4-Oxododecanedioic acid

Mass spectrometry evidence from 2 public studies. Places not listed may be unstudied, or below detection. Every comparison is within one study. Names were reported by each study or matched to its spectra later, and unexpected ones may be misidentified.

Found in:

• plant tissue (Aconitum carmichaelii): 1 study
• several tissues (Allium macrostemon): 1 study
• plant tissue (Amorpha fruticosa): 1 study
• mixed tissues (Ardisia japonica): 1 study
• plant tissue (Astragalus membranaceus): 1 study
• plant tissue (Begonia cucullata): 1 study
• plant tissue (Broussonetia papyrifera): 1 study
• several tissues (Callistemon rigidus): 1 study
• plant tissue (Calystegia hederacea): 1 study
• plant tissue (Causonis japonica): 1 study
• plant tissue (Cercis glabra): 1 study
• plant tissue (Clematis chinensis): 1 study
• plant tissue (Coptis chinensis): 1 study
• several tissues (Coriandrum sativum): 1 study
• mixed tissues (Crataegus pinnatifida): 1 study
• plant tissue (Cycas revoluta): 1 study
• plant tissue (Erythrina variegata): 1 study
• plant tissue (Euonymus alatus): 1 study
• mixed tissues (Ficus carica): 1 study
• plant tissue (Glycine max): 1 study
• plant tissue (Juncus setchuensis): 1 study
• cultured cells (Lacticaseibacillus casei): 1 study
• plant tissue (Laurus nobilis): 1 study
• whole plant (Leonurus japonicus): 1 study
• plant tissue (Lespedeza thunbergii subsp. formosa): 1 study
• plant tissue (Lycium chinense): 1 study
• plant tissue (Lygodium japonicum): 1 study
• plant tissue (Manihot esculenta): 1 study
• multiple tissues (Musa balbisiana): 1 study
• several tissues (Nephrolepis auriculata): 1 study
• several tissues (Nyssa sinensis): 1 study
• plant tissue (Ormosia hosiei): 1 study
• mixed tissues (Oryza sativa): 1 study
• plant tissue (Persicaria chinensis): 1 study
• plant tissue (Phyllostachys edulis): 1 study
• plant tissue (Pinellia ternata): 1 study
• plant tissue (Platycodon grandiflorus): 1 study
• plant tissue (Pleuropterus multiflorus): 1 study
• plant tissue (Polygonatum cyrtonema): 1 study
• several tissues (Pterocarpus macrocarpus): 1 study
• plant tissue (Quercus aliena): 1 study
• several tissues (Raphanus sativus): 1 study
• plant tissue (Rostellularia procumbens): 1 study
• mixed tissues (Sagittaria trifolia): 1 study
• plant tissue (Schisandra chinensis): 1 study
• plant tissue (Scutellaria barbata): 1 study
• plant tissue (Sedum alfredii): 1 study
• plant tissue (Selaginella moellendorffii): 1 study
• plant tissue (Sesbania cannabina): 1 study
• several tissues (Solidago canadensis): 1 study
• plant tissue (Stachyurus yunnanensis): 1 study
• plant tissue (Stemona japonica): 1 study
• plant tissue (Tamarindus indica): 1 study
• mixed tissues (Taxus wallichiana): 1 study
• several tissues (Zea mays): 1 study